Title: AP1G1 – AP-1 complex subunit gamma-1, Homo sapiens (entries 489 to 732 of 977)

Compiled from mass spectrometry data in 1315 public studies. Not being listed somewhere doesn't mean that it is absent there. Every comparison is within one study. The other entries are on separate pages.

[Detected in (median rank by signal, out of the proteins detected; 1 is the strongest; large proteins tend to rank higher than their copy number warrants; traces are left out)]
iPSC-derived astrocytes — no. 1700 of 6800 (4 studies, 1100 to 2400)
LNCaP-abl cells — no. 900 of 1900 (1 study)
monocytes — no. 1100 of 2900 (2 studies, 1100 to 1200)
ES-2 cells — no. 1400 of 4800 (1 study)
endothelial colony forming cells — no. 1900 of 8300 (1 study)
articular chondrocytes — no. 1800 of 7200 (1 study)
CD34+ hematopoietic stem/progenitor cells — no. 1700 of 7000 (1 study)
MD55A3 cells — no. 1800 of 7700 (1 study)
colorectal adenoma — no. 1500 of 5200 (2 studies, 1000 to 2000)
T-ALL cells — no. 1400 of 4800 (2 studies, 970 to 1900)
Hs68 cells — no. 710 of 1200 (1 study)
HFF cells infected with parasites (Toxoplasma gondii with Homo sapiens) — no. 1300 of 4000 (1 study)
OVSAHO cells — no. 1500 of 5000 (1 study)
iPSC-derived dopaminergic neurons — no. 2000 of 8800 (1 study)
skin — no. 1200 of 3400 (9 studies, middle half 890 to 1900)
UPMM3 cells — no. 1200 of 3200 (1 study)
glioblastoma stem cells — no. 1100 of 2900 (2 studies, 840 to 1400)
OVCAR-3 cells — no. 2000 of 8700 (2 studies, 1500 to 2500)
Caki-2 cells — no. 1200 of 3300 (1 study)
temporal lobe — no. 1300 of 3800 (1 study)
HMy2.C1R cells — no. 1900 of 7700 (1 study)
mature scar — no. 800 of 1400 (1 study)
SQ20B cells — no. 1200 of 3200 (1 study)
SUP-T1 cells — no. 1200 of 3100 (1 study)
epidermal keratinocytes — no. 1200 of 3400 (2 studies, 1200 to 1300)
ovarian tumor — no. 1800 of 7300 (3 studies, 1100 to 1800)
intestine — no. 1100 of 2600 (1 study)
SNU-423 cells — no. 1700 of 6600 (1 study)
OV81.2 cells — no. 1800 of 7200 (1 study)
thyroid gland — no. 1400 of 4100 (2 studies, 1200 to 1500)
cartilage chondrocytes — no. 1200 of 3100 (1 study)
luminal progenitor cells — no. 1600 of 5800 (1 study)
breast tumor — no. 1400 of 4400 (6 studies, 630 to 3100)
intervertebral disc (Homo sapiens with Mycobacterium tuberculosis) — no. 800 of 1400 (1 study)
pelvis bone marrow — no. 1600 of 5500 (1 study)
RPMI-8226 cells — no. 1700 of 6200 (2 studies, 1000 to 2400)
C3A cells — no. 1300 of 3400 (1 study)
MKN cells — no. 1000 of 2200 (1 study)
SCC61 cells — no. 1200 of 3300 (1 study)
adipose-derived stem cells — no. 1200 of 3100 (1 study)
H1688 cells — no. 1000 of 2200 (1 study)
HSMM-C3 cells — no. 1400 of 4100 (1 study)
stem cell-derived islets — no. 1500 of 4700 (1 study)
hematopoietic stem cells — no. 1300 of 3500 (1 study)
NUGC cells — no. 1000 of 2200 (1 study)
embryo — no. 760 of 1200 (1 study)
KURAMOCHI cells — no. 1600 of 5100 (1 study)
differentiated neurons — no. 1200 of 3200 (1 study)
CD34+ bone marrow cells — no. 1400 of 4100 (1 study)
OVCAR-8 cells — no. 1700 of 6000 (3 studies, 1400 to 2000)
CCRF-CEM cells — no. 1300 of 3600 (1 study)
UPMM2 cells — no. 1200 of 3000 (1 study)
ocular surface — no. 880 of 1600 (1 study)
olfactory mucosa — no. 1300 of 3300 (1 study)
amnion — no. 1000 of 2100 (1 study)
breast — no. 1800 of 6600 (2 studies, 1300 to 2300)
ECRF24 cells — no. 1300 of 3300 (1 study)
P12-ICHIKAWA cells — no. 1300 of 3300 (1 study)
Mono-Mac-6 cells — no. 1700 of 6000 (1 study)
pancreatic cancer cells — no. 1800 of 6300 (3 studies, 1500 to 2100)
HUVEC-CS cells — no. 1700 of 5900 (1 study)
MEG-01 cells — no. 1900 of 7300 (2 studies, 1900 to 2000)
proximal colon — no. 890 of 1600 (1 study)
RPTEC/TERT1 cells — no. 1300 of 3300 (2 studies, 1300 to 1400)
OCI-AML3 cells — no. 1500 of 4300 (3 studies, 1200 to 1500)
nasal epithelium ALI culture (Homo sapiens with Severe acute respiratory syndrome coronavirus 2) — no. 1500 of 4300 (1 study)
Capan-2 cells — no. 1100 of 2400 (3 studies, 840 to 1100)
HFE cells — no. 930 of 1700 (1 study)
SK-N-BE(2) cells (Homo sapiens with Human alphaherpesvirus 3) — no. 1700 of 5600 (1 study)
lung microvascular endothelial cells — no. 1500 of 4600 (1 study)
CaOV3 cells — no. 1600 of 5000 (1 study)
distal colon — no. 900 of 1600 (1 study)
trophectoderm stem cells — no. 1300 of 3000 (1 study)
nasal mucosa — no. 1400 of 4000 (1 study)
H9 embryonic stem cells — no. 1600 of 4600 (1 study)
KYSE-270 cells — no. 2100 of 8300 (1 study)
nasal epithelium ALI culture — no. 1500 of 4300 (1 study)
terminal ileum — no. 900 of 1500 (1 study)
PeTa cells — no. 1400 of 3700 (1 study)
adipocytes — no. 1400 of 3700 (2 studies, 1000 to 1800)
acute myeloid leukemia cells — no. 1500 of 4300 (1 study)
blood — no. 1400 of 3400 (1 study)
breast cell lines — no. 1100 of 2300 (1 study)
LGG275 astrocytoma cells — no. 1700 of 5300 (1 study)
iPSC-derived cardiomyocytes — no. 1800 of 6100 (6 studies, 1500 to 3000)
neuroblastoma cells — no. 1400 of 3800 (1 study)
duodenum — no. 900 of 1500 (1 study)
iPSC-derived cardiac cells — no. 1900 of 6800 (1 study)
coronary artery endothelial cells — no. 1500 of 3900 (4 studies, 1000 to 2600)
Patu-T cells — no. 1200 of 2800 (1 study)
CD8+ CAR-T cells — no. 1900 of 6400 (1 study)
cardiac fibroblasts — no. 1300 of 3200 (2 studies, 1300 to 1400)
paraganglioma — no. 1400 of 3500 (1 study)
Hs 766T cells — no. 1200 of 2400 (2 studies, 1100 to 1200)
patient-derived glioblastoma cells — no. 1500 of 4100 (1 study)
KARPAS-45 cells — no. 1400 of 3400 (1 study)
H226 cells — no. 1300 of 3100 (1 study)
HepaRG cells — no. 1100 of 2300 (2 studies, 950 to 1300)
cerebellum — no. 1400 of 3700 (5 studies, 780 to 1700)
786-O cells — no. 950 of 1600 (1 study)
lung — no. 1400 of 3400 (9 studies, middle half 1100 to 1500)
mature monocyte-derived dendritic cells (Homo sapiens with human herpesvirus 1) — no. 1500 of 3800 (1 study)
SK-MEL-28 cells — no. 2000 of 7000 (2 studies)
Expi293F cells — no. 1400 of 3400 (1 study)
LOUCY cells — no. 1400 of 3600 (1 study)
QBI-293 cells — no. 2000 of 7000 (1 study)
T cells — no. 1500 of 3900 (6 studies, 1200 to 2100)
EGI-1 cells — no. 1800 of 5800 (1 study)
iPSC-derived macrophages — no. 1600 of 4500 (4 studies, 1000 to 2700)
myotubes — no. 1400 of 3500 (2 studies, 1100 to 1700)
HPB-ALL cells — no. 1400 of 3200 (1 study)
iPSC-derived neural stem cells (Homo sapiens with Zika virus) — no. 930 of 1500 (1 study)
HMC3 cells — no. 2200 of 8100 (2 studies, 1500 to 2800)
iPSC-derived podocytes — no. 1400 of 3400 (1 study)
CHP-212 cells — no. 1100 of 1900 (1 study)
Huh7 xenograft tumor (Homo sapiens with Mus musculus) — no. 1600 of 4400 (1 study)
Hep3B2.1-7 cells — no. 2000 of 6600 (1 study)
cholangiocytes — no. 2100 of 7500 (1 study)
AML cells — no. 1900 of 6000 (3 studies, 1500 to 2100)
epidermis — no. 1200 of 2300 (3 studies, 900 to 1300)
skeletal muscle myotubes — no. 1400 of 3400 (2 studies, 1000 to 1800)
urothelial tumor cells — no. 1500 of 3700 (1 study)
CD4+ CAR-T cells — no. 1800 of 5100 (1 study)
occipital artery — no. 1600 of 4200 (1 study)
OCI-AML2 cells — no. 1800 of 5200 (2 studies, 1400 to 2100)
BT12 cells — no. 1200 of 2400 (1 study)
HSB-2 cells — no. 1400 of 3300 (1 study)
PEER cells — no. 1400 of 3400 (1 study)
HMEC-1 cells — no. 1400 of 3300 (1 study)
CD4+ T cells — no. 2200 of 7700 (3 studies, 1200 to 3300)
hepatic progenitor cells — no. 1400 of 3400 (1 study)
placenta — no. 1100 of 2100 (2 studies, 1100 to 1200)
leukemic stem/progenitor cells — no. 2200 of 7800 (1 study)
HEK293A cells — no. 1600 of 4400 (1 study)
meninges — no. 1300 of 2800 (2 studies, 1200 to 1400)
CFPAC-1 cells — no. 1200 of 2200 (2 studies)
cytotrophoblast progenitor cells — no. 1400 of 2900 (1 study)
mobilized peripheral blood CD34+ cells — no. 2300 of 8300 (1 study)
ascending colon — no. 1200 of 2300 (1 study)
foreskin fibroblasts — no. 1400 of 3000 (3 studies, 1100 to 1800)
colorectal tumor — no. 1600 of 4000 (5 studies, 980 to 1700)
low-grade serous ovarian carcinoma cell lines — no. 1900 of 5500 (1 study)
colon cancer cells — no. 2000 of 6100 (1 study)
granulosa cells — no. 1600 of 4000 (4 studies, 1400 to 1800)
gastric tumor tissue immune cells — no. 1000 of 1600 (1 study)
CHLA-266 cells — no. 1300 of 2700 (1 study)
anterior lens capsule — no. 1900 of 5500 (1 study)
NCI-H929 cells — no. 2400 of 8500 (1 study)
SeAx cells — no. 1500 of 3500 (1 study)
H292 cells — no. 1100 of 1700 (1 study)
MM6 cells — no. 2000 of 5900 (1 study)
surgical drain fluid — no. 1100 of 1700 (1 study)
hepatocytes — no. 1500 of 3500 (7 studies, 830 to 1900)
HPDE cells — no. 1300 of 2500 (1 study)
parietal cortex — no. 1600 of 3700 (1 study)
LS174T cells — no. 1800 of 4700 (2 studies, 1200 to 2400)
A1847 cells — no. 1700 of 4400 (1 study)
LPS141 cells — no. 2100 of 6600 (1 study)
stratum corneum — no. 1500 of 3500 (1 study)
HK-2 cells (Homo sapiens with Severe acute respiratory syndrome coronavirus 2) — no. 1700 of 4300 (1 study)
U937 cells — no. 2000 of 5800 (5 studies, 1100 to 3600)
amygdala — no. 1100 of 1700 (1 study)
Kasumi-1 cells — no. 1700 of 4500 (3 studies, 1200 to 1900)
HBEC3-KT cells — no. 1800 of 4600 (1 study)
epithelium overlying fibroblastic foci — no. 1300 of 2500 (1 study)
ME-1 cells — no. 2000 of 5800 (1 study)
carotid atherosclerotic plaque — no. 1800 of 4400 (1 study)
umbilical vein endothelial cells — no. 2000 of 5600 (4 studies, 970 to 2100)
ileum — no. 1600 of 3500 (1 study)
cortical neurons — no. 1200 of 2200 (1 study)
skull bone marrow — no. 1700 of 4300 (1 study)
iPSC-derived cardiomyocyte differentiation culture — no. 1700 of 4400 (1 study)
cancer cell lines — no. 2200 of 6900 (2 studies, 590 to 3800)
primary hepatocytes — no. 1900 of 4900 (3 studies, 820 to 2100)
stem cell-derived cerebral organoids — no. 2000 of 5600 (1 study)
ERα-CALUX cells — no. 1800 of 4700 (1 study)
1321N1 cells — no. 2800 of 11000 (1 study)
SUIT-2 cells — no. 1300 of 2300 (2 studies)
KGN cells — no. 1700 of 4100 (3 studies, 1000 to 2000)
BE(2)-C cells — no. 2000 of 5400 (2 studies, 1600 to 2400)
1411H cells — no. 1200 of 2100 (1 study)
small airway — no. 1400 of 2600 (1 study)
blastocyst — no. 2000 of 5800 (1 study)
PC-3 and PC-3M cells — no. 1400 of 2600 (1 study)
thyroid — no. 1200 of 1900 (1 study)
esophageal epithelium — no. 1400 of 2500 (1 study)
ACH-3P cells — no. 1400 of 2600 (1 study)
placental villi — no. 1600 of 3200 (1 study)
uterine fluid — no. 1400 of 2400 (1 study)
sputum — no. 1300 of 2200 (2 studies, 1200 to 1400)
occipital cortex — no. 1700 of 3800 (1 study)
monocyte-derived dendritic cells — no. 1300 of 2100 (1 study)
hepatocyte spheroids — no. 1600 of 3200 (3 studies, 1500 to 1900)
frontal lobe — no. 1500 of 3000 (1 study)
podocytes — no. 1500 of 2700 (2 studies, 1300 to 1600)
MOLT-16 cells — no. 1600 of 3400 (1 study)
K029A cells — no. 2300 of 6600 (1 study)
CD3+ T cells — no. 1600 of 3100 (1 study)
RD cells (Homo sapiens with Enterovirus A71) — no. 1400 of 2600 (1 study)
HPAC cells — no. 1400 of 2400 (3 studies, 1300 to 1600)
ChiPS4 cells — no. 1800 of 3900 (1 study)
brain organoids (Homo sapiens with Oropouche virus) — no. 2100 of 5200 (1 study)
bile — no. 1300 of 2000 (2 studies, 1100 to 1400)
hippocampus — no. 1800 of 4200 (3 studies, 1800 to 3100)
CD8+ T cells — no. 1500 of 2800 (2 studies, 1300 to 1700)
conventional CD4+ T cells — no. 1600 of 3000 (1 study)
A549 cells (Homo sapiens with Severe acute respiratory syndrome coronavirus 2) — no. 1800 of 4100 (4 studies, 1100 to 1900)
imBMEP-A cells — no. 1700 of 3500 (1 study)
EBC-1 cells — no. 2000 of 5000 (2 studies, 1800 to 2300)
NCI-H838 cells — no. 1600 of 3100 (1 study)
placental villi (Homo sapiens with Zika virus) — no. 1700 of 3200 (1 study)
urinary bladder — no. 2000 of 4600 (1 study)
hESC-derived organoids — no. 2500 of 7200 (1 study)
Huh7 cells (Homo sapiens with Dengue virus) — no. 1300 of 1800 (1 study)
high-grade glioma — no. 1700 of 3500 (2 studies, 1300 to 2200)
regulatory T cells — no. 1600 of 3100 (1 study)
thoracic aorta — no. 2400 of 6800 (1 study)
soleus muscle — no. 1800 of 3600 (1 study)
ALL-SIL cells — no. 1700 of 3300 (1 study)
SK-MEL-2 cells — no. 2400 of 6600 (1 study)
amniotic fluid cells — no. 1400 of 2200 (2 studies, 1200 to 1700)
dermis — no. 1500 of 2500 (2 studies, 1100 to 1900)
iPSC-derived midbrain progenitor cells — no. 2500 of 6700 (1 study)
RC-K8 cells — no. 2700 of 7800 (1 study)
NCI-H292 cells — no. 1400 of 2000 (1 study)
SK-N-BE(2)-C cells — no. 2100 of 4700 (1 study)
C1R cells — no. 1400 of 2200 (1 study)
hepatocyte-like cells — no. 1700 of 3300 (1 study)
diffuse intrinsic pontine glioma cells — no. 1800 of 3300 (1 study)
SF188 cells — no. 1600 of 2800 (1 study)
kidney tubules — no. 2100 of 5000 (1 study)
aortic smooth muscle cells — no. 2200 of 5300 (1 study)
teratoma — no. 1800 of 3400 (1 study)
ReN-derived astrocytes — no. 1500 of 2300 (1 study)
peripheral blood leukocytes — no. 2000 of 4100 (1 study)
endometrium — no. 1900 of 4000 (1 study)
mammary xenograft tumor (Homo sapiens with Mus musculus) — no. 2800 of 8100 (1 study)
dorsolateral prefrontal cortex — no. 1700 of 2800 (1 study)
neural stem cell spheroids — no. 1600 of 2600 (1 study)
H1975 cells — no. 1700 of 3000 (1 study)
SK-HEP-1 cells — no. 1900 of 3600 (1 study)
BT40 cells — no. 2200 of 4600 (1 study)
HFFF-TERT fibroblasts (Homo sapiens with human cytomegalovirus) — no. 2400 of 5800 (1 study)
myocardium — no. 1700 of 2800 (1 study)